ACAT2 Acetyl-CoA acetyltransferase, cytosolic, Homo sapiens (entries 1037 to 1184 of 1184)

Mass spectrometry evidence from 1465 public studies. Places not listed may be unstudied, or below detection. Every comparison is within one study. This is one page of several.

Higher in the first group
* day 10 vs day 1 of differentiation, without IGF1, in primary human myotubes differentiated in culture from skeletal muscle myoblasts in serum-free medium: 2.8× (n=4)
* day 10 vs day 1 of differentiation, with IGF1, in primary human myotubes differentiated in culture from skeletal muscle myoblasts in serum-free medium: 3× (n=4)
* CDS2 knockout vs control sgRNA, in human NCI-H2030 lung cancer cells: 1.6× (n=4)
* neural progenitor cells vs pluripotent stem cells, in neural progenitor cells differentiated from human induced pluripotent stem cells vs human induced pluripotent stem cells: 3.7× (n=6)
* day 59 duct-like organoids vs day 13 pancreatic progenitors, in pancreatic cells differentiated in vitro from human embryonic stem cell line HUES8: 1.5× (n=3)
* 48 h after enzymatic dissociation vs undissociated monolayer, in human induced pluripotent stem cell-derived retinal pigment epithelium monolayers: 1.5× (n=3)
* palbociclib alone (enlarged) vs palbociclib plus Torin1 for 6 days, in human RPE1 cells arrested in G1 with palbociclib: 3× (n=3)
* enlarged cells vs contact-inhibited cells, both in palbociclib for 6 days, in human RPE1 cells arrested in G1 with palbociclib: 1.7× (n=3)
* 3% FBS vs 10% FBS, both with retinoic acid for 6 days, in human SH-SY5Y neuroblastoma cells: 1.6× (n=3)
* CDS2 knockout vs control sgRNA, in human SK-MEL-2 melanoma cells: 2× (n=4)
* early-onset Alzheimer's disease vs age-matched cognitively unimpaired younger controls, in post-mortem middle temporal lobe grey matter from human donors: 2.2× (n=11)
* late-onset Alzheimer's disease vs age-matched cognitively unimpaired older controls, in post-mortem middle temporal lobe grey matter from human donors: 1.6× (n=31)
* hTERT and SV40 large/small T immortalization vs parental cells, in human TIG-3 diploid fibroblasts: 1.8× (n=4)
* 2% DMSO vs N2B27 medium without DMSO, in human naive pluripotent stem cells differentiated in 2D culture toward trophectoderm: 1.5×
* reconditioning with whole blood vs decellularized, in tissue-engineered human veins: 2.4× (n=15)

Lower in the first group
* long-term zinc treatment vs untreated, in human 22Rv1 prostate cancer cells: 1.7× (n=3)
* dBET6-resistant vs parental, in human A1847 ovarian cancer cells: 2.4× (n=4)
* riboflavin-deficient vs 1 µM riboflavin medium, 144 h, in human A375 melanoma cells: 1.6× (n=5)
* MDM2 knockout vs non-targeting control, both infected with SARS-CoV-2, in human A549 lung adenocarcinoma cells expressing ACE2 and H2B-mRFP, infected with SARS-CoV-2: 1.5× (n=4)
* 100 µM paraquat (24 h) vs untreated, in primary human brain microvascular endothelial cells expanded in culture: 1.7× (n=3)
* doxycycline-induced EWSR1-ERG knockdown vs untreated, in human CHLA-25 Ewing sarcoma cells with doxycycline-inducible EWSR1-ERG shRNA: 1.5× (n=3)
* interferon gamma (600 ng/ml, 48 h) vs DMSO vehicle control, in colorectal cancer patient-derived organoid cells expanded in culture: 1.6× (n=3)
* STM METTL3 inhibitor vs DMSO, in cultured human cells: 1.4× (n=4)
* 30 days of differentiation vs undifferentiated stem cells, in human neocortex-derived neuroepithelial stem cell cultures: 6.2× (n=3)
* 60 days of differentiation vs undifferentiated stem cells, in human neocortex-derived neuroepithelial stem cell cultures: 5.9× (n=3)
* 90 days of differentiation vs undifferentiated stem cells, in human neocortex-derived neuroepithelial stem cell cultures: 4.6× (n=3)
* 120 days of differentiation vs undifferentiated stem cells, in human neocortex-derived neuroepithelial stem cell cultures: 5.3× (n=2)
* embryoid body differentiation vs undifferentiated stem cells, in embryoid bodies differentiated from human HS980 embryonic stem cells vs human HS980 embryonic stem cells: 1.4× (n=3)
* Barrett's esophagus vs normal esophagus, in esophageal biopsies from humans: 45× (n=5)
* 5 µM FRB44 vs untreated, in patient-derived GNS166 glioma stem cells cultured as adherent neural stem cell cultures: 2.2× (n=4)
* 5 µM FRB56 vs untreated, in patient-derived GNS166 glioma stem cells cultured as adherent neural stem cell cultures: 2.1× (n=4)
* YRDC knockdown vs control knockdown, both in high threonine medium, in human GSC456 glioblastoma stem cells: 1.6× (n=4)
* conditioned medium from UVA-irradiated NHEK vs from non-irradiated NHEK, in human HaCaT keratinocyte cell line: 1.9× (n=7)
* V8 protease (24 h) vs vehicle control, in culture medium of human HaCaT keratinocytes: 4.7× (n=5)
* TGFB1 (10 ng/mL, 48 h) vs untreated, in human HCCLM3 hepatocellular carcinoma cells: 1.6× (n=3)
* MRPS27 knockout vs wild type, in human HEK293 cells: 2.6× (n=4)
* MRPS31 knockout vs wild type, in human HEK293 cells: 1.9× (n=4)
* hypoxia (1% O2, 1 week) vs normoxia (21% O2), in human HEK293 wild-type cells: 1.9× (n=3)
* chronic heat stress 39 °C for 4 days vs 37 °C, Hsp90β knockout, in human HEK293T cells: 2× (n=3)
* DMAC1 knockout vs wild type, in human HEK293T cells: 1.6× (n=3)
* NDUFB10 knockout vs wild type, in human HEK293T cells: 1.5× (n=3)
* high-dose deoxynivalenol vs DMSO vehicle, in differentiated human HepaRG hepatocyte-like cells: 1.5× (n=4)
* MG132 (from 2 h after infection) vs no MG132, in vaccinia virus infection at 12 h, in human HFFF-TERT fibroblasts: 1.4× (n=3)
* PHD2 and GSTP1 double knockout vs control, in human HT29 colorectal cancer cells: 1.6× (n=3)
* PHLDA1 silencing vs control shRNA, in human IMR-32 neuroblastoma cells stably transduced with shRNA lentivirus: 1.8× (n=5)
* induced hepatocytes vs iPSCs, both control, in induced hepatocytes differentiated from human iPSCs in culture vs human induced pluripotent stem cells: 1.7× (n=5)
* day 4 vs day 0 of neuronal differentiation, in H9 human embryonic stem cells differentiating into induced neurons by NGN2 induction: 1.6× (n=2)
* day 6 vs day 0 of neuronal differentiation, in H9 human embryonic stem cells differentiating into induced neurons by NGN2 induction: 1.6× (n=2)
* 9 days of differentiation vs undifferentiated iPSCs, in human iPSC-derived NGN2-induced glial-free excitatory neurons (igNeurons) differentiated from iPSCs: 1.9× (n=3)
* day 40 neurons vs undifferentiated iPSCs, in human iPSC-derived NGN2-induced glial-free excitatory neurons (igNeurons) differentiated from iPSCs: 1.7× (n=3)
* day 60 vs day 5 of maturation, wild type, in human iPSC-derived cardiomyocytes: 4.9× (n=3)
* day 3 of neuronal differentiation vs undifferentiated iPSCs, in human KOLF2.1J iPSCs differentiated into neurons in culture: 1.5× (n=5)
* day 7 of differentiation vs day 0 iPSCs, in human Ff-I01 iPSCs differentiated into hepatocyte-like cells in 2D culture: 3.6× (n=3)
* day 9 of differentiation vs day 0 iPSCs, in human Ff-I01 iPSCs differentiated into hepatocyte-like cells in 2D culture: 1.9× (n=3)
* day 11 of differentiation vs day 0 iPSCs, in human Ff-I01 iPSCs differentiated into hepatocyte-like cells in 2D culture: 2.6× (n=3)
* day 13 of differentiation vs day 0 iPSCs, in human Ff-I01 iPSCs differentiated into hepatocyte-like cells in 2D culture: 2× (n=3); this study has 2 more such comparisons
* apical-out suspension culture vs Matrigel culture, both in differentiation medium for 6 days, in human jejunal enteroids derived from adult stem cells: 1.9× (n=4)
* chronic BRAF-inhibitor resistant vs parental, both DMSO-treated, in human K029A melanoma cells: 2.3× (n=3)
* MYLIP knockdown vs non-targeting control, in lysosomes isolated by Lyso-IP from human K562 CRISPRi cells (total lysosomal extract): 2.6× (n=3)
* hepatocellular carcinoma tumor vs adjacent non-tumor tissue, in liver tissue from patients with hepatocellular carcinoma: 2.8× (n=124)
* lymphocyte-rich hepatocellular carcinoma vs adjacent normal tissue, in formalin-fixed paraffin-embedded liver tissue from patients with hepatocellular carcinoma: 2.3× (n=13)
* hepatocellular carcinoma tumor vs adjacent non-tumorous liver, in immune cell-depleted cell pellets (tumor, hepatocyte and stromal cells) from liver tissue of patients with hepatocellular carcinoma: 2.6× (n=29)
* severe alcohol-related hepatitis vs healthy liver, in RIPA-soluble protein fraction of human liver tissue: 5.2× (n=11)
* alcohol-related cirrhosis vs healthy liver, in RIPA-soluble protein fraction of human liver tissue: 1.9× (n=11)
* severe alcohol-related hepatitis vs alcohol-related cirrhosis, in RIPA-soluble protein fraction of human liver tissue: 2.6× (n=12)
* severe alcohol-related hepatitis vs healthy liver, in RIPA-insoluble protein fraction of human liver tissue: 5.4× (n=11)
* severe alcohol-related hepatitis vs alcohol-related cirrhosis, in RIPA-insoluble protein fraction of human liver tissue: 2.5× (n=11)
* LNCaP prostate cancer cells vs benign RWPE-1 cells, both in MEM, in human LNCaP prostate cancer cells vs human RWPE-1 benign prostate epithelial cells: 2× (n=3)
* TR-57 (150 nM, 48 h) vs DMSO vehicle, in human MDA-MB-231 triple-negative breast cancer cells: 1.6× (n=11)
* day 120 vs day 40 in hSYN1::dTomato+ neurons, in hSYN1::dTomato-positive cells FACS-sorted from telencephalic organoids grown from human H9 dual reporter stem cells: 2× (n=3)
* 500 nM brequinar (7 days) vs DMSO, in human PaTu-8902 pancreatic cancer cells: 1.6× (n=3)
* PC3 prostate cancer cells vs benign RWPE-1 cells, both in MEM, in human PC3 prostate cancer cells vs human RWPE-1 benign prostate epithelial cells: 2.9× (n=3)
* day 8 vs day 0 of neuronal induction, 3D culture, in human ReNcell neural stem cells differentiated into neurons: 1.6× (n=2)
* day 18 vs day 0 of neuronal induction, 3D culture, in human ReNcell neural stem cells differentiated into neurons: 1.9× (n=2)
* 10 µM TBBPA vs DMSO (8 days), in in vitro differentiated human SGBS adipocytes: 1.6× (n=4)
* retinoic acid (7 days) vs vehicle, in human SH-SY5Y neuroblastoma cells: 1.7× (n=3)
* ST8Sia2 siRNA silencing vs transfection reagent alone, both infected with T. cruzi, in human SH-SY5Y neuroblastoma cells infected with Trypanosoma cruzi: 2.2× (n=3)
* retinoic acid in 10% FBS for 6 days vs undifferentiated, in human SH-SY5Y neuroblastoma cells: 1.8× (n=3)
* retinoic acid then retinoic acid plus TPA in 10% FBS for 6 days vs undifferentiated, in human SH-SY5Y neuroblastoma cells: 1.6× (n=3)
* keloid scar vs adjacent normal skin, in normal skin tissue adjacent to keloid scars from patients: 5.7× (n=6)
* FB23-2 (8 µM, 24 h) vs DMSO, in patient-derived SU-DIPGXIII diffuse midline glioma cells: 1.5× (n=3)
* MZ1-resistant vs parental, in human SUM159 breast cancer cells: 1.8× (n=4)
* oxaliplatin vs untreated, both with OGT knockdown, in human SW620 colorectal cancer cells: 2.3× (n=3)
* SW620 vs SW480 cells, in human SW620 colorectal adenocarcinoma cells vs human SW480 colorectal adenocarcinoma cells: 1.6× (n=3)
* chronic vs acute stimulation at day 6, in in vitro stimulated primary human T cells: 1.5× (n=3)
* chronic vs acute stimulation at day 8, in in vitro stimulated primary human T cells: 1.7× (n=3)
* PMA-differentiated M0 macrophages vs undifferentiated THP-1 monocytes, in PMA-differentiated human THP-1 macrophages vs human THP-1 cells: 1.8× (n=3)
* temozolomide for 6 days vs untreated, in human U251 glioblastoma cells under continuous temozolomide treatment: 1.8× (n=5)
* temozolomide for 10 days vs untreated, in human U251 glioblastoma cells under continuous temozolomide treatment: 1.7× (n=5)
* CPSF6 knockdown vs non-silencing control, both at 37 °C, in human U-2 OS osteosarcoma cells: 2× (n=4)
* CPSF6 knockdown vs non-silencing control, both at 32 °C, in human U-2 OS osteosarcoma cells: 1.7× (n=4)
* CPSF6 knockdown vs non-silencing control, both at 39 °C, in human U-2 OS osteosarcoma cells: 2.4× (n=4)
* TBXT-inhibiting DARPin D4 vs control DARPin E3_5, both with non-targeting sgRNA, in human UM-Chor1 chordoma cells expressing Cas9: 2× (n=3)
* TBXT-inhibiting DARPin D4 vs control DARPin E3_5, both with IGFBP3 knockout, in human UM-Chor1 chordoma cells expressing Cas9: 1.6× (n=3)
* TA shRNA knockdown vs no knockdown, both with doxycycline for 9 days, in human WaGa Merkel cell carcinoma cells: 2.5× (n=3)
* TA shRNA knockdown vs wild type (10 days), in human WaGa Merkel cell carcinoma cells: 2× (n=3)

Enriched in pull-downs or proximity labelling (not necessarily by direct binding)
* HA-SARS-CoV-2 ORF3 pull-down vs control pull-down, in anti-HA pull-downs from human A549 cells expressing HA-tagged viral proteins: 3.4× (n=4)
* biotin-labelled surface pull-down vs no-biotin control, in surface-biotinylated proteins from immortalized human astrocyte cell line: quantified only in Astro biotin (n=3)
* APEX2-ULK1 vs APEX2 alone, both with FIP200 siRNA, in APEX2 proximity-labelling streptavidin pull-downs from human HEK293 Flp-In T-REx cells: 2.4× (n=3)
* HA-CCDC127 pull-down vs mock, both in FAM136A knockout cells, in anti-HA immunoprecipitates from human HEK293 Flp-In T-REx FAM136A knockout cells grown on glucose: quantified only in HA-CCDC127 (n=4)
* with hydroxylamine vs without hydroxylamine, in acyl-biotin exchange pull-downs from human HEK293T cells: 6.6× (n=2)
* AIFM1-HA pull-down vs mock, in anti-HA pull-downs from human HEK293T AIFM1 knockout cells: quantified only in AIFM1-HA (n=4)
* FLAG-Tau V337M pull-down vs no-tag control, in anti-FLAG pull-downs from human iPSC-derived neurons: 5.5× (n=8)
* 3D spheroids (tumor-initiating cell enriched) vs 2D culture, in human L3.6sl pancreatic cancer cells: 1.3× (n=2)

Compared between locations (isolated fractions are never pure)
* embryonal carcinoma cells vs foreskin fibroblasts, in Homo sapiens: 1.8× lower (n=3)
* density fraction 4 (endo-lysosomal-enriched EVs) vs fraction 1 (plasma membrane-enriched EVs), in extracellular vesicles isolated by density gradient from postmortem brain tissue of individuals with Alzheimer's disease: 2.6× lower (n=8)
* density fraction 8 vs fraction 1, in extracellular vesicles isolated by density gradient from postmortem brain tissue of individuals with Alzheimer's disease: 2.6× lower (n=5)
* nucleus vs cytosol, resting cells, in Homo sapiens CD4+ T cells: 3.5× lower (n=3)
* membrane/organelle fraction vs cytosol, resting cells, in Homo sapiens CD4+ T cells: 3.7× lower (n=3)
* isolated cerebral vessels vs bulk cortical tissue, in cortical brain tissue of healthy adult humans: 11× lower (n=4)
* nucleus vs cytoplasm in mock-infected cells, in Homo sapiens cultured cells: 21× lower (n=4)
* supermeres vs extracellular vesicle pellet, 2D culture, in conditioned medium of human DiFi colorectal cancer cells: 2.9× higher (n=3)
* FOXJ1-positive vs FOXJ1-negative epithelium, in laser-microdissected epithelial cells from human fallopian tube lesions and high-grade serous carcinoma: 1.9× lower (n=25)
* fibroblasts vs embryonic stem cells, in Homo sapiens: 4× lower (n=3)
* fibroblastic foci vs IPF alveoli, in laser-capture microdissected formalin-fixed lung tissue from humans: 2.7× lower (n=12)
* fibroblasts vs iPSCs, in Homo sapiens: 2.9× lower (n=3)
* foreskin fibroblasts vs H9 embryonic stem cells, in Homo sapiens: 1.6× lower (n=3)
* foreskin fibroblasts vs HS980 embryonic stem cells, in Homo sapiens: 1.5× lower (n=3)
* nuclear vs cytoplasmic fraction, mock-infected, in Homo sapiens foreskin fibroblasts: 8.3× lower (n=3)
* immortalized HCMEC/D3 cells vs primary HBMVEC, in Homo sapiens: 1.6× higher (n=3)
* HCT116 vs HCT15 cells, both with BSA vehicle, in Homo sapiens: 2.6× lower (n=6)
* nuclear fraction vs cytoplasmic fraction, in Homo sapiens HEK293F cells: 4.5× lower (n=4)
* hepatic stellate cells vs hepatocytes, in Homo sapiens: 9× lower (n=3)
* HLE cells vs PH5CH hepatocytes, in Homo sapiens: 1.6× lower (n=3)
* Huh-7 Lunet hepatoma cells vs HEK293 cells, in Homo sapiens: 3.6× higher (n=4)
* HUVECs vs iPSCs, in Homo sapiens: 4.1× lower (n=3)
* hiPS cells vs HEK293 cells, both carrying inducible KRAB-dCas9, in Homo sapiens: 2.3× higher (n=3)
* neurites vs somata, wild-type ZNF804A, in Homo sapiens iPSC-derived cortical neurons: 3× higher (n=5)
* KURAMOCHI vs OVSAHO cells, in Homo sapiens: 3.4× higher (n=6)
* KURAMOCHI vs NIHOVCAR3 cells, in Homo sapiens: 2.1× higher (n=6)
* KURAMOCHI vs CAOV3 cells, in Homo sapiens: 2.1× lower (n=6)
* liver sinusoidal endothelial cells vs hepatocytes, in Homo sapiens: 2.8× lower (n=3)
* MCF-7 vs HEK293 cells, in Homo sapiens: 2.8× lower (n=3)
* nucleus vs whole cell input, in human neural stem cells: 3.3× lower (n=4)
* nucleus vs cytosol, in human neural stem cells: 4× lower (n=4)
* hSYN1::dTomato+ neurons vs SOX2::EGFP+ progenitors at day 40, in Homo sapiens: 1.7× higher (n=3)
* ductal organoids vs exocrine tissue, in Homo sapiens: 6.6× higher (n=2)
* PC3 vs 22RV1 cells, both vehicle controls in full medium, in Homo sapiens: 1.5× lower (n=2)
* red blood cells vs dermal interstitial fluid, in Homo sapiens: 9.2× higher (n=5)
* RKO cells vs iPSCs, in Homo sapiens: 3.6× lower (n=3)
* small extracellular vesicles vs cell lysate, in human SW480 colorectal cancer cells: 7.9× higher (n=3)
* large extracellular vesicles vs cell lysate, in human SW480 colorectal cancer cells: 9× higher (n=3)
* small membrane-bound remnants vs cell lysate, in human SW480 colorectal cancer cells: 5.8× higher (n=3)
* small extracellular vesicles vs cell lysate, in human SW620 colorectal cancer cells: 5× higher (n=3)
* large extracellular vesicles vs cell lysate, in human SW620 colorectal cancer cells: 6.8× higher (n=3)
* small membrane-bound remnants vs cell lysate, in human SW620 colorectal cancer cells: 4.8× higher (n=3)
* extracellular vesicles vs whole cell lysate, in Homo sapiens trophectoderm stem cells: 1.7× higher (n=6)

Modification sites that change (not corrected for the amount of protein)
* K194 acetylation (Q9BWD1): HDAC3 knockout with catalytically inactive HDAC3 vs wild type, in human HAP1 cells: 1.5× lower (n=3)